alphaTry, Trypsin alpha in Drosophila melanogaster

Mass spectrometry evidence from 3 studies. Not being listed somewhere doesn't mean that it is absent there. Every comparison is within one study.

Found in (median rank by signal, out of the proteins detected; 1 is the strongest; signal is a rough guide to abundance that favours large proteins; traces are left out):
  midgut — no. 910 of 1900 (2 studies, 850 to 980)

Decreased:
  P. entomophila infection (6 h) vs uninfected — dissected guts of adult male Drosophila melanogaster — 5.8x (n=5)
  P. entomophila infection (16 h) vs uninfected — dissected guts of adult male Drosophila melanogaster — 32x (n=5)
  P. entomophila infection (16 h) vs uninfected — dissected guts of adult female Drosophila melanogaster — 20x (n=5)
  0 h RPF vs -4 h RPF — midguts of w1118 Drosophila melanogaster animals — 3.2x (n=4)